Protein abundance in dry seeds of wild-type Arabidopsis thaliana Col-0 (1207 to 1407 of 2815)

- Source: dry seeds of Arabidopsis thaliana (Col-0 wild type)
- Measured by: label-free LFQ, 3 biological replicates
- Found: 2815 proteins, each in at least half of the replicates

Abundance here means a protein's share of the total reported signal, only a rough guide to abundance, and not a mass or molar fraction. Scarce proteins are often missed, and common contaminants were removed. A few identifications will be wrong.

rank,gene name,protein name,amount (ppm),found in
1207,At3g08943,ARM repeat superfamily protein,49,3/3
1208,AT3G23640.1,heteroglycan glucosidase 1,49,3/3
1209,FOLD4,"Bifunctional protein FolD 4, chloroplastic",49,3/3
1210,At5g55070,"Dihydrolipoyllysine-residue succinyltransferase component of 2-oxoglutarate dehydrogenase complex 1, mitochondrial",49,3/3
1211,SRP9,Signal recognition particle 9 kDa protein,49,3/3
1212,At2g26230,Uricase,49,3/3
1213,CSP1,Cold shock protein 1,49,3/3
1214,LTPG21,Non-specific lipid transfer protein GPI-anchored 21,49,3/3
1215,CYFBP,"Fructose-1,6-bisphosphatase, cytosolic",49,3/3
1216,DAPB1/DAPB2,"4-hydroxy-tetrahydrodipicolinate reductase 1, chloroplastic",49,3/3
1217,At4g13780,"Methionine--tRNA ligase, cytoplasmic",49,3/3
1218,EMB1027,"Arginine--tRNA ligase, chloroplastic/mitochondrial",49,3/3
1219,ARD3/ARD2,Acireductone dioxygenase 3,49,3/3
1220,At4g02580,"NADH dehydrogenase [ubiquinone] flavoprotein 2, mitochondrial",49,3/3
1221,PYRE-F,Uridine 5'-monophosphate synthase,49,3/3
1222,TT10,Laccase-15,49,3/3
1223,ITPK1,Inositol-tetrakisphosphate 1-kinase 1,49,3/3
1224,At2g20560,J domain-containing protein,49,3/3
1225,TIF3K1,Eukaryotic translation initiation factor 3 subunit K,49,3/3
1226,psbA,Photosystem II protein D1,49,3/3
1227,LPAT2,1-acyl-sn-glycerol-3-phosphate acyltransferase 2,49,3/3
1228,ALEU,Thiol protease aleurain,49,3/3
1229,THFS,Formate--tetrahydrofolate ligase,49,3/3
1230,PLC2,Phosphoinositide phospholipase C 2,49,3/3
1231,TIF3D1,Eukaryotic translation initiation factor 3 subunit D,49,3/3
1232,YMF19,ATP synthase protein YMF19,48,3/3
1233,DMP2,Protein DMP2,48,3/3
1234,TMN8,Transmembrane 9 superfamily member 8,48,3/3
1235,TMN1,Transmembrane 9 superfamily member 1,48,3/3
1236,SRK2B,Serine/threonine-protein kinase SRK2B,48,3/3
1237,CP29B,"RNA-binding protein CP29B, chloroplastic",48,3/3
1238,OMA1,Mitochondrial metalloendopeptidase OMA1,48,3/3
1239,SPS1,Sucrose-phosphate synthase 1,48,3/3
1240,HIR4,Hypersensitive-induced response protein 4,48,3/3
1241,HIR1,Hypersensitive-induced response protein 1,48,3/3
1242,CLPP5,"ATP-dependent Clp protease proteolytic subunit 5, chloroplastic",48,3/3
1243,At1g20050,"Probable 3-beta-hydroxysteroid-Delta(8),Delta(7)-isomerase",48,3/3
1244,AGT1,Serine--glyoxylate aminotransferase,48,3/3
1245,CSY2,"Citrate synthase 2, peroxisomal",48,3/3
1246,At3g03330,AT3g03330/T21P5_25,48,3/3
1247,ERD7,"Protein EARLY-RESPONSIVE TO DEHYDRATION 7, chloroplastic",47,3/3
1248,AGD5,ADP-ribosylation factor GTPase-activating protein AGD5,47,3/3
1249,At5g07830,Heparanase-like protein 1,47,3/3
1250,GLU2,"Ferredoxin-dependent glutamate synthase 2, chloroplastic",47,3/3
1251,At4g23670,Bet v I/Major latex protein domain-containing protein,47,3/3
1252,AT4G29520.1,,47,3/3
1253,VLN4,Villin-4,47,3/3
1254,At3g11780,MD-2-related lipid recognition domain-containing protein / ML domain-containing protein,47,3/3
1255,At5g19140,(thale cress) hypothetical protein,47,3/3
1256,At5g55410,(thale cress) hypothetical protein,47,3/3
1257,SEC23F,Protein transport protein SEC23 F,47,3/3
1258,UBC36,Ubiquitin-conjugating enzyme E2 36,47,3/3
1259,At1g62080,UPF0540 protein At1g62080,47,3/3
1260,At1g26690,Transmembrane emp24 domain-containing protein p24delta9,47,3/3
1261,At2g25940,Vacuolar-processing enzyme alpha-isozyme,47,3/3
1262,RPN9A,26S proteasome non-ATPase regulatory subunit 13 homolog A,47,3/3
1263,CLPP3,"ATP-dependent Clp protease proteolytic subunit 3, chloroplastic",47,3/3
1264,ANN1,Annexin D1,46,3/3
1265,CuAOzeta,"Amine oxidase [copper-containing] zeta, peroxisomal",46,2/3
1266,PHS1,Alpha-glucan phosphorylase 1,46,3/3
1267,CYP89A9,Cytochrome P450 89A9,46,3/3
1268,At5g11560,ER membrane protein complex subunit 1,46,3/3
1269,AHG1,Probable protein phosphatase 2C 75,46,3/3
1270,SEC31B,Protein transport protein SEC31 homolog B,46,3/3
1271,At1g03030,(thale cress) hypothetical protein,46,3/3
1272,At1g26550,Peptidyl-prolyl cis-trans isomerase,46,3/3
1273,ATPC1,"ATP synthase gamma chain 1, chloroplastic",46,3/3
1274,GLN2,"Glutamine synthetase, chloroplastic/mitochondrial",46,3/3
1275,At5g18800,NADH dehydrogenase [ubiquinone] 1 alpha subcomplex subunit 8-B,45,2/3
1276,DHQS,"3-dehydroquinate synthase, chloroplastic",45,3/3
1277,ACC1,Acetyl-CoA carboxylase 1,45,3/3
1278,ACX3,"Acyl-coenzyme A oxidase 3, peroxisomal",45,3/3
1279,ABCF4,ABC transporter F family member 4,45,3/3
1280,RABE1C,Ras-related protein RABE1c,45,3/3
1281,PV42A,SNF1-related protein kinase regulatory subunit gamma-like PV42a,45,3/3
1282,RPS1,Small ribosomal subunit protein bS1c,45,3/3
1283,NRS/ER,"Bifunctional dTDP-4-dehydrorhamnose 3,5-epimerase/dTDP-4-dehydrorhamnose reductase",45,3/3
1284,PER17,Peroxidase 17,45,3/3
1285,MKK5/MKK4,Mitogen-activated protein kinase kinase 5,45,3/3
1286,At4g09670,Uncharacterized oxidoreductase At4g09670,45,3/3
1287,GAMMACAL2/GAMMACAL1,"Gamma carbonic anhydrase-like 2, mitochondrial",45,3/3
1288,LOX2,"Lipoxygenase 2, chloroplastic",45,3/3
1289,At5g47570,"NADH dehydrogenase [ubiquinone] 1 beta subcomplex subunit 8, mitochondrial",44,3/3
1290,AT4G22010.1,SKU5 similar 4,44,3/3
1291,At3g60340,Palmitoyl-protein thioesterase 1,44,3/3
1292,RPL11,Large ribosomal subunit protein uL11c,44,3/3
1293,VIPP1,"Membrane-associated protein VIPP1, chloroplastic",44,3/3
1294,RPL32B,Large ribosomal subunit protein eL32y,44,3/3
1295,CPN60B3,"Chaperonin 60 subunit beta 3, chloroplastic",44,3/3
1296,HEXO3,Beta-hexosaminidase 3,44,3/3
1297,NRP1,NAP1-related protein 1,44,3/3
1298,NTF2B,Nuclear transport factor 2B,44,3/3
1299,At3g14920,Peptide N-acetyl-beta-D-glucosaminyl asparaginase amidase A N-terminal domain-containing protein,44,3/3
1300,OASB,"Cysteine synthase, chloroplastic/chromoplastic",44,3/3
1301,VPS29,Vacuolar protein sorting-associated protein 29,44,3/3
1302,At5g56100,Oleosin,44,3/3
1303,PDX13,Pyridoxal 5'-phosphate synthase subunit PDX1.3,44,3/3
1304,DHS2,"Phospho-2-dehydro-3-deoxyheptonate aldolase 2, chloroplastic",44,3/3
1305,XPO1,Protein EXPORTIN 1A,44,3/3
1306,At5g55135,Uncharacterized protein,44,3/3
1307,At1g09620,"Leucine--tRNA ligase, cytoplasmic",44,3/3
1308,At4g38370,Phosphoglycerate mutase family protein,44,3/3
1309,EIF4A1/TIF4A-3,Eukaryotic initiation factor 4A-1,44,3/3
1310,GGAT1,Glutamate--glyoxylate aminotransferase 1,44,3/3
1311,rps2,Small ribosomal subunit protein uS2c,44,3/3
1312,HCAR,"7-hydroxymethyl chlorophyll a reductase, chloroplastic",44,3/3
1313,GER2,Putative GDP-L-fucose synthase 2,44,3/3
1314,RANBP1C,Ran-binding protein 1 homolog c,43,3/3
1315,BGLU25,Probable inactive beta-glucosidase 25,43,3/3
1316,LSM7,Sm-like protein LSM7,43,3/3
1317,NIFS1,"Cysteine desulfurase, mitochondrial",43,3/3
1318,RER4,"Protein RETICULATA-RELATED 4, chloroplastic",43,3/3
1319,VCS,Enhancer of mRNA-decapping protein 4,43,3/3
1320,PPD5,"PsbP domain-containing protein 5, chloroplastic",43,3/3
1321,FAX3,"Protein FATTY ACID EXPORT 3, chloroplastic",43,3/3
1322,GLN1-1/GLN1-4,Glutamine synthetase cytosolic isozyme 1-1,43,3/3
1323,ACLB-2,ATP-citrate synthase beta chain protein 2,43,3/3
1324,UBA2,Ubiquitin-activating enzyme E1 2,43,3/3
1325,PDIL2-3,Protein disulfide-isomerase 2-3,43,3/3
1326,RPN3B,26S proteasome non-ATPase regulatory subunit 3 homolog B,43,3/3
1327,At3g03320,ASCH domain-containing protein,43,3/3
1328,At1g35190,Fe2OG dioxygenase domain-containing protein,42,3/3
1329,At3g12260,NADH dehydrogenase [ubiquinone] 1 alpha subcomplex subunit 6,42,3/3
1330,At3g19990,Uncharacterized protein At3g19990,42,3/3
1331,AT5G19820.1,embryo defective 2734,42,3/3
1332,DAP,"LL-diaminopimelate aminotransferase, chloroplastic",42,3/3
1333,ABCE2,ABC transporter E family member 2,42,3/3
1334,At5g42850,Thioredoxin-like protein Clot,42,3/3
1335,At5g07360,Amidase family protein,42,3/3
1336,TOL1,TOM1-like protein 1,42,3/3
1337,RANBP1B,Ran-binding protein 1 homolog b,42,3/3
1338,CYP71B37,Cytochrome P450 71B37,41,3/3
1339,CLO,110 kDa U5 small nuclear ribonucleoprotein component CLO,41,3/3
1340,At4g28440,Uncharacterized protein At4g28440,41,3/3
1341,At3g17770,At3g17770,41,3/3
1342,NDB2,"External alternative NAD(P)H-ubiquinone oxidoreductase B2, mitochondrial",41,3/3
1343,PHB6,"Prohibitin-6, mitochondrial",41,3/3
1344,At4g27020,AT4g27020/F10M23_360,41,3/3
1345,FKBP13,"Peptidyl-prolyl cis-trans isomerase FKBP13, chloroplastic",41,3/3
1346,UBP6,Ubiquitin carboxyl-terminal hydrolase 6,41,3/3
1347,HINT1,Adenylylsulfatase HINT1,41,3/3
1348,OSCA3.1,Hyperosmolality-gated Ca2+ permeable channel 3.1,41,3/3
1349,ACS,"Acetyl-coenzyme A synthetase, chloroplastic/glyoxysomal",41,3/3
1350,AT1G49670.1,,41,3/3
1351,SCD1,DENN domain and WD repeat-containing protein SCD1,41,3/3
1352,At4g30310,FGGY carbohydrate kinase domain-containing protein,41,3/3
1353,At4g39280,"Phenylalanine--tRNA ligase alpha subunit, cytoplasmic",41,3/3
1354,At5g51830,Probable fructokinase-7,41,3/3
1355,At1g22430,Alcohol dehydrogenase-like 1,41,3/3
1356,At5g45160,Protein ROOT HAIR DEFECTIVE 3 homolog 2,41,3/3
1357,VHA-a3,V-type proton ATPase subunit a3,41,3/3
1358,SYP71,Syntaxin-71,41,3/3
1359,DOX1,Alpha-dioxygenase 1,40,3/3
1360,At5g13560,At5g13560,40,3/3
1361,AT3G07480.1,,40,3/3
1362,TUBB7,Tubulin beta-7 chain,40,3/3
1363,PKP2,Plastidial pyruvate kinase 2,40,3/3
1364,FPS2,Farnesyl pyrophosphate synthase 2,40,2/3
1365,SCPL20,Serine carboxypeptidase-like 20,40,3/3
1366,AT3G09980.1,ACETYLATED INTERACTING PROTEIN 1,40,3/3
1367,PER36,Peroxidase 36,40,3/3
1368,RPL35AC/RPL35AA,Large ribosomal subunit protein eL33y,40,3/3
1369,RPL13AD,Large ribosomal subunit protein uL13w,40,3/3
1370,At4g15390,HSR201 like protein,40,3/3
1371,APT1,"Adenine phosphoribosyltransferase 1, chloroplastic",40,3/3
1372,BCA1,"Beta carbonic anhydrase 1, chloroplastic",40,3/3
1373,CYCLASE2,Cyclase-like protein 2,40,3/3
1374,KPNB1,Importin subunit beta-1,40,3/3
1375,At1g71691,GDSL esterase/lipase At1g71691,40,3/3
1376,GRXC4,Glutaredoxin-C4,40,3/3
1377,At1g09870,Multiple inositol polyphosphate phosphatase 1,40,3/3
1378,MCCA,"Methylcrotonoyl-CoA carboxylase subunit alpha, mitochondrial",39,3/3
1379,RPL18B,Large ribosomal subunit protein eL18y,39,3/3
1380,PXM16,"Insulin-degrading enzyme-like 1, peroxisomal",39,3/3
1381,OEP80,"Outer envelope protein 80, chloroplastic",39,3/3
1382,ANN2,Annexin D2,39,3/3
1383,ASE2,"Amidophosphoribosyltransferase 2, chloroplastic",39,3/3
1384,PSAN,"Photosystem I reaction center subunit N, chloroplastic",39,3/3
1385,LYSA2/LYSA1,"Diaminopimelate decarboxylase 2, chloroplastic",39,3/3
1386,ALB4,"ALBINO3-like protein 1, chloroplastic",39,3/3
1387,EIF4B2,Eukaryotic translation initiation factor 4B2,39,3/3
1388,PRS4,Ribose-phosphate pyrophosphokinase 4,39,3/3
1389,XK2,Xylulose kinase 2,39,3/3
1390,RABA1D,Ras-related protein RABA1d,39,3/3
1391,At3g47070,Uncharacterized protein At3g47070,39,3/3
1392,GLDP1,"Glycine dehydrogenase (decarboxylating) 1, mitochondrial",39,3/3
1393,NTF2,Nuclear transport factor 2,39,3/3
1394,AT4G27585,stomatin-like protein 1,39,3/3
1395,APF2,Aspartyl protease family protein 2,39,3/3
1396,RPS21C,Small ribosomal subunit protein eS21y,39,3/3
1397,STR18,Thiosulfate sulfurtransferase 18,39,3/3
1398,At4g10320,"Isoleucine--tRNA ligase, cytoplasmic",39,3/3
1399,CYSC1,"Bifunctional L-3-cyanoalanine synthase/cysteine synthase C1, mitochondrial",39,3/3
1400,TOM20-2,Mitochondrial import receptor subunit TOM20-2,39,3/3
1401,At3g54760,Dentin sialophosphoprotein-like protein,39,3/3
1402,PMD2,Peroxisomal and mitochondrial division factor 2,39,3/3
1403,CSD3,Superoxide dismutase [Cu-Zn] 3,39,3/3
1404,At4g29680,Alkaline-phosphatase-like family protein,38,3/3
1405,SCAMP3,Secretory carrier-associated membrane protein 3,38,3/3
1406,DAPF,"Diaminopimelate epimerase, chloroplastic",38,3/3
1407,At3g02200,Eukaryotic translation initiation factor 3 subunit M,38,3/3